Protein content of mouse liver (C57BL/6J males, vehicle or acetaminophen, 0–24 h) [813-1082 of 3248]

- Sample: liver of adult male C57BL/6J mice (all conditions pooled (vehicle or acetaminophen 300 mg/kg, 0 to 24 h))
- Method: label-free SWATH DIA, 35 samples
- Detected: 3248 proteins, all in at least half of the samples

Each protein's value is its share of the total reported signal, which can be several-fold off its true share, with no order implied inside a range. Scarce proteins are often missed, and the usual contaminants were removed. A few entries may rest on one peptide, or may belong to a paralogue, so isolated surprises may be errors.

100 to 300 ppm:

| Gene name | Description |
| --- | --- |
| Aadat | Kynurenine/alpha-aminoadipate aminotransferase, mitochondrial |
| Aars2 | Alanine--tRNA ligase, mitochondrial |
| Abcc2 | ATP-binding cassette sub-family C member 2 |
| Abraxas2 | BRISC complex subunit Abraxas 2 |
| Acaca | Acetyl-CoA carboxylase 1 |
| Acad8 | Isobutyryl-CoA dehydrogenase, mitochondrial |
| Acad9 | Complex I assembly factor ACAD9, mitochondrial |
| Acadsb | Short/branched chain specific acyl-CoA dehydrogenase, mitochondrial |
| Acbd6 | Acyl-CoA-binding domain-containing protein 6 |
| Agk | Acylglycerol kinase, mitochondrial |
| Agl | 4-alpha-glucanotransferase |
| Ahnak | AHNAK nucleoprotein (desmoyokin) |
| Ahsg | Alpha-2-HS-glycoprotein |
| Aldh1a7 | Aldehyde dehydrogenase, cytosolic 1 |
| Als2 | Alsin |
| Ampd2 | AMP deaminase 2 |
| Ankfy1 | Rabankyrin-5 |
| Anp32b | Acidic leucine-rich nuclear phosphoprotein 32 family member B |
| Ap2m1 | AP-2 complex subunit mu |
| Ap3b1 | AP-3 complex subunit beta-1 |
| Apmap | Adipocyte plasma membrane-associated protein |
| Apoc1 | Apolipoprotein C-I |
| Apoe | Apolipoprotein E |
| Apool | MICOS complex subunit Mic27 |
| Arhgap45 | Rho GTPase-activating protein 45 |
| Atl3 | Atlastin-3 |
| Atp2a2 | Sarcoplasmic/endoplasmic reticulum calcium ATPase 2 |
| Atp2b1 | Plasma membrane calcium-transporting ATPase 1 |
| Atp9b | Probable phospholipid-transporting ATPase IIB |
| Babam2 | BRISC and BRCA1-A complex member 2 |
| Bcap31 | B-cell receptor-associated protein 31 |
| Bckdha | 2-oxoisovalerate dehydrogenase subunit alpha, mitochondrial |
| Blvrb | Flavin reductase (NADPH) |
| Bzw1 | eIF5-mimic protein 2 |
| C2cd2 | C2 domain-containing protein 2 |
| C3 | Complement C3 |
| C8a | Complement component C8 alpha chain |
| Cacul1 | CDK2-associated and cullin domain-containing protein 1 |
| Cand1 | Cullin-associated NEDD8-dissociated protein 1 |
| Canx | Calnexin |
| Cap1 | Adenylyl cyclase-associated protein 1 |
| Ccdc47 | PAT complex subunit CCDC47 |
| Cct6a | T-complex protein 1 subunit zeta |
| Cdc37 | Hsp90 co-chaperone Cdc37 |
| Cdc42bpb | Serine/threonine-protein kinase MRCK beta |
| Cdc5l | Cell division cycle 5-like protein |
| Chd4 | Chromodomain-helicase-DNA-binding protein 4 |
| Ckap5 | Cytoskeleton-associated protein 5 |
| Ckb | Creatine kinase B-type |
| Clybl | Citramalyl-CoA lyase, mitochondrial |
| Cmbl | Carboxymethylenebutenolidase homolog |
| Copb1 | Coatomer subunit beta |
| Cops2 | COP9 signalosome complex subunit 2 |
| Coq3 | Ubiquinone biosynthesis O-methyltransferase, mitochondrial |
| Coq6 | Ubiquinone biosynthesis monooxygenase COQ6, mitochondrial |
| Coq8a | Atypical kinase COQ8A, mitochondrial |
| Cox4i1 | Cytochrome c oxidase subunit 4 isoform 1, mitochondrial |
| Cstb | Cystatin-B |
| Ctsa | Lysosomal protective protein |
| Cul2 | Cullin-2 |
| Cyp3a13 | Cytochrome P450 3A13 |
| Dars1 | Aspartate--tRNA ligase, cytoplasmic |
| Dcaf1 | DDB1- and CUL4-associated factor 1 |
| Dcxr | L-xylulose reductase |
| Ddb1 | DNA damage-binding protein 1 |
| Ddi2 | Protein DDI1 homolog 2 |
| Dhodh | Dihydroorotate dehydrogenase (quinone), mitochondrial |
| Dhx15 | ATP-dependent RNA helicase DHX15 |
| Dlat | Dihydrolipoyllysine-residue acetyltransferase component of pyruvate dehydrogenase complex, mitochondrial |
| Dlg1 | Disks large homolog 1 |
| Dop1b | Protein DOP1B |
| Dpysl3 | Dihydropyrimidinase-related protein 3 |
| Echdc3 | Enoyl-CoA hydratase domain-containing protein 3, mitochondrial |
| Ecsit | Evolutionarily conserved signaling intermediate in Toll pathway, mitochondrial |
| Eef1g | Elongation factor 1-gamma |
| Efr3a | Protein EFR3 homolog A |
| Ehd1 | EH domain-containing protein 1 |
| Eif1/Eif1b | Eukaryotic translation initiation factor 1 |
| Eif2b4 | Translation initiation factor eIF2B subunit delta |
| Eif2s1 | Eukaryotic translation initiation factor 2 subunit 1 |
| Eif2s2 | Eukaryotic translation initiation factor 2 subunit 2 |
| Eif4a3 | Eukaryotic initiation factor 4A-III |
| Eif4g1 | Eukaryotic translation initiation factor 4 gamma 1 |
| Eif5a | Eukaryotic translation initiation factor 5A-1 |
| Ensa | Alpha-endosulfine |
| Eny2 | Transcription and mRNA export factor ENY2 |
| Erlin2 | Erlin-2 |
| Etf1 | Eukaryotic peptide chain release factor subunit 1 |
| Fads1 | Acyl-CoA (8-3)-desaturase |
| Farp1 | FERM, ARHGEF and pleckstrin domain-containing protein 1 |
| Farp2 | FERM, ARHGEF and pleckstrin domain-containing protein 2 |
| Fbln1 | Fibulin-1 |
| Foxred1 | FAD-dependent oxidoreductase domain-containing protein 1 |
| Ftcd | Formimidoyltransferase-cyclodeaminase |
| Galk2 | N-acetylgalactosamine kinase |
| Gars1 | Glycine--tRNA ligase |
| Gcc2 | GRIP and coiled-coil domain-containing protein 2 |
| Gcn1 | Stalled ribosome sensor GCN1 |
| Gldc | Glycine dehydrogenase (decarboxylating), mitochondrial |
| Glod4 | Glyoxalase domain-containing protein 4 |
| Glrx3 | Glutaredoxin-3 |
| Golga4 | Golgin subfamily A member 4 |
| Golgb1 | Golgi autoantigen, golgin subfamily b, macrogolgin 1 |
| Golph3 | Golgi phosphoprotein 3 |
| Gpd2 | Glycerol-3-phosphate dehydrogenase, mitochondrial |
| Gpt2 | Alanine aminotransferase 2 |
| Grpel1 | GrpE protein homolog 1, mitochondrial |
| Grsf1 | G-rich sequence factor 1 |
| Gsr | Glutathione reductase, mitochondrial |
| Gsta4 | Glutathione S-transferase A4 |
| Gstm2 | Glutathione S-transferase Mu 2 |
| H3-5/H3c1/H3c2/… | Histone H3.3C |
| H6pd | GDH/6PGL endoplasmic bifunctional protein |
| Hnrnpa1 | Heterogeneous nuclear ribonucleoprotein A1 |
| Hnrnpk | Heterogeneous nuclear ribonucleoprotein K |
| Hnrnpul2 | Heterogeneous nuclear ribonucleoprotein U-like protein 2 |
| Hoga1 | 4-hydroxy-2-oxoglutarate aldolase, mitochondrial |
| Hpx | Hemopexin |
| Hsd3b5 | NADPH-dependent 3-keto-steroid reductase Hsd3b5 |
| Hspa1b/Hspa1a | Heat shock 70 kDa protein 1B |
| Hsph1 | Heat shock protein 105 kDa |
| Htatip2 | Protein HTATIP2 |
| Ide | Insulin-degrading enzyme |
| Idh3a | Isocitrate dehydrogenase [NAD] subunit alpha, mitochondrial |
| Ighg1 | Ig gamma-1 chain C region, membrane-bound form |
| Ighv1-76 | Immunoglobulin heavy variable 1-76 |
| Ilf3 | Interleukin enhancer-binding factor 3 |
| Ints4 | Integrator complex subunit 4 |
| Itgav | Integrin alpha-V |
| Jpt1 | Jupiter microtubule associated homolog 1 |
| Kif1b | Kinesin-like protein KIF1B |
| Kyat1 | Kynurenine--oxoglutarate transaminase 1 |
| Kynu | Kynureninase |
| L2hgdh | L-2-hydroxyglutarate dehydrogenase, mitochondrial |
| Lamtor5 | Ragulator complex protein LAMTOR5 |
| Lancl1 | Glutathione S-transferase LANCL1 |
| Lgals3bp | Galectin-3-binding protein |
| Lman1 | Protein ERGIC-53 |
| Lonp1 | Lon protease homolog, mitochondrial |
| Lrpprc | Leucine-rich PPR motif-containing protein, mitochondrial |
| Lum | Lumican |
| Maoa | Amine oxidase [flavin-containing] A |
| Map2k1 | Dual specificity mitogen-activated protein kinase kinase 1 |
| Mrpl2 | Large ribosomal subunit protein uL2m |
| Mrpl58 | Large ribosomal subunit protein mL62 |
| Mrps25 | Small ribosomal subunit protein mS25 |
| Mtor | Serine/threonine-protein kinase mTOR |
| Mtpn | Myotrophin |
| Myo1b | Unconventional myosin-Ib |
| Myo1d | Unconventional myosin-Id |
| Nampt | Nicotinamide phosphoribosyltransferase |
| Ncln | BOS complex subunit NCLN |
| Ndufa12 | NADH dehydrogenase [ubiquinone] 1 alpha subcomplex subunit 12 |
| Ndufa2 | NADH dehydrogenase [ubiquinone] 1 alpha subcomplex subunit 2 |
| Ndufa5 | NADH dehydrogenase [ubiquinone] 1 alpha subcomplex subunit 5 |
| Ndufa9 | NADH dehydrogenase [ubiquinone] 1 alpha subcomplex subunit 9, mitochondrial |
| Ndufv2 | NADH dehydrogenase [ubiquinone] flavoprotein 2, mitochondrial |
| Nek7 | Serine/threonine-protein kinase Nek7 |
| Nherf1 | Na(+)/H(+) exchange regulatory cofactor NHE-RF1 |
| Nop56 | Nucleolar protein 56 |
| Nub1 | NEDD8 ultimate buster 1 |
| Nucb1 | Nucleobindin-1 |
| Obscn | Obscurin |
| Oplah | 5-oxoprolinase |
| Os9 | Protein OS-9 |
| Osbp | Oxysterol-binding protein 1 |
| Osbpl8 | Oxysterol-binding protein-related protein 8 |
| Pa2g4 | Proliferation-associated protein 2G4 |
| Pabpc1 | Polyadenylate-binding protein 1 |
| Pabpc4 | Polyadenylate-binding protein |
| Pafah1b1 | Platelet-activating factor acetylhydrolase IB subunit beta |
| Pakap | PALM2-AKAP2 fusion protein |
| Papss2 | Bifunctional 3'-phosphoadenosine 5'-phosphosulfate synthase 2 |
| Pcbd1 | Pterin-4-alpha-carbinolamine dehydratase |
| Pcmtd1 | Protein-L-isoaspartate O-methyltransferase domain-containing protein 1 |
| Pdcd6ip | Programmed cell death 6-interacting protein |
| Pdhb | Pyruvate dehydrogenase E1 component subunit beta, mitochondrial |
| Pdia5 | Protein disulfide-isomerase A5 |
| Pds5b | Sister chromatid cohesion protein PDS5 homolog B |
| Phyh | Phytanoyl-CoA dioxygenase, peroxisomal |
| Picalm | Phosphatidylinositol-binding clathrin assembly protein |
| Pigr | Polymeric immunoglobulin receptor |
| Pipox | Peroxisomal sarcosine oxidase |
| Pkm | Pyruvate kinase PKM |
| Plbd1 | Phospholipase B-like 1 |
| Pnn | Pinin |
| Pon3 | Serum paraoxonase/lactonase 3 |
| Prpf8 | Pre-mRNA-processing-splicing factor 8 |
| Prxl2a | Peroxiredoxin-like 2A |
| Pzp | Pregnancy zone protein |
| Qprt | Nicotinate-nucleotide pyrophosphorylase [carboxylating] |
| Rab1a | Ras-related protein Rab-1A |
| Rab7a | Ras-related protein Rab-7a |
| Rabgap1 | Rab GTPase-activating protein 1 |
| Rac1 | Ras-related C3 botulinum toxin substrate 1 |
| Rai14 | Ankycorbin |
| Raly | RNA-binding protein Raly |
| Rap1b | Ras-related protein Rap-1b |
| Rbfox3/Rbfox2/Rbfox1 | RNA binding protein fox-1 homolog 3 |
| Rigi | Antiviral innate immune response receptor RIG-I |
| Rock1 | Rho-associated protein kinase 1 |
| Rpl13 | Large ribosomal subunit protein eL13 |
| Rpl23a | Large ribosomal subunit protein uL23 |
| Rpl26 | Large ribosomal subunit protein uL24 |
| Rpl3 | Large ribosomal subunit protein uL3 |
| Rpl38 | Large ribosomal subunit protein eL38 |
| Rpl7 | Large ribosomal subunit protein uL30 |
| Rpl7a | Large ribosomal subunit protein eL8 |
| Rps15a | Small ribosomal subunit protein uS8 |
| Rps23 | Small ribosomal subunit protein uS12 |
| Rps4x | Small ribosomal subunit protein eS4 |
| Rps8 | Small ribosomal subunit protein eS8 |
| Rps9 | Small ribosomal subunit protein uS4 |
| Rtcb | RNA-splicing ligase RtcB homolog |
| Samd9l | Sterile alpha motif domain-containing protein 9-like |
| Sbf1 | Myotubularin-related protein 5 |
| Sec14l4 | SEC14-like protein 4 |
| Sec23b | Protein transport protein Sec23B |
| Sec61a1 | Protein transport protein Sec61 subunit alpha isoform 1 |
| Septin9 | Septin-9 |
| Serpina1d | Alpha-1-antitrypsin 1-4 |
| Serpina1e | Alpha-1-antitrypsin 1-5 |
| Serpinb6 | Serpin B6 |
| Serpind1 | Heparin cofactor 2 |
| Sf3a1 | Splicing factor 3A subunit 1 |
| Sfxn1 | Sideroflexin-1 |
| Sgip1 | SH3-containing GRB2-like protein 3-interacting protein 1 |
| Shpk | Sedoheptulokinase |
| Slc1a2 | Excitatory amino acid transporter 2 |
| Slc22a1 | Solute carrier family 22 member 1 |
| Slc25a10 | Mitochondrial dicarboxylate carrier |
| Slc25a11 | Mitochondrial 2-oxoglutarate/malate carrier protein |
| Slc31a1 | High affinity copper uptake protein 1 |
| Slc4a4 | Electrogenic sodium bicarbonate cotransporter 1 |
| Son | Protein SON |
| Srrm2 | Serine/arginine repetitive matrix protein 2 |
| Srsf3 | Serine/arginine-rich splicing factor 3 |
| Ssr4 | Translocon-associated protein subunit delta |
| Stard10 | START domain-containing protein 10 |
| Sult1d1 | Sulfotransferase 1 family member D1 |
| Tars3 | Threonine--tRNA ligase 2, cytoplasmic |
| Tatdn1 | Deoxyribonuclease TATDN1 |
| Tcerg1 | Transcription elongation regulator 1 |
| Tcirg1 | V-type proton ATPase subunit a |
| Tfrc | Transferrin receptor protein 1 |
| Tmsb4x | Thymosin beta-4 |
| Tns3 | Tensin-3 |
| Tpt1 | Translationally-controlled tumor protein |
| Trap1 | Heat shock protein 75 kDa, mitochondrial |
| Ttc38 | Tetratricopeptide repeat protein 38 |
| Ttpa | Alpha-tocopherol transfer protein |
| Txnrd1 | Thioredoxin reductase 1, cytoplasmic |
| Tymp | Thymidine phosphorylase |
| Uaca | Uveal autoantigen with coiled-coil domains and ankyrin repeats |
| Uba3 | NEDD8-activating enzyme E1 catalytic subunit |
| Ubr1 | E3 ubiquitin-protein ligase UBR1 |
| Ufl1 | E3 UFM1-protein ligase 1 |
| Ugdh | UDP-glucose 6-dehydrogenase |
| Ugt2a3 | UDP-glucuronosyltransferase 2A3 |
| Upf1 | Regulator of nonsense transcripts 1 |
| Uso1 | General vesicular transport factor p115 |
| Usp4 | Ubiquitin carboxyl-terminal hydrolase 4 |
| Usp7 | Ubiquitin carboxyl-terminal hydrolase 7 |
| Vsig4 | V-set and immunoglobulin domain-containing 4 |
| Wdr43 | WD repeat-containing protein 43 |
| Xpo7 | Exportin-7 |
| Ybx1 | Y-box-binding protein 1 |
| Ylpm1 | YLP motif-containing protein 1 |
| Ywhah | 14-3-3 protein eta |
| Znfx1 | NFX1-type zinc finger-containing protein 1 |